## NCU06777 Syntaxin, Neurospora crassa [Q1K8Z3]

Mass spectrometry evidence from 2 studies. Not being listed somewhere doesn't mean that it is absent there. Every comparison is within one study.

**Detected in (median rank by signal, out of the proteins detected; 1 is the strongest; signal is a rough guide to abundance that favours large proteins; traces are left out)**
mycelium: rank 1600 of 3600 (1 study)
conidia: rank 2100 of 3600 (1 study)
cultured cells: rank 2400 of 3600 (1 study)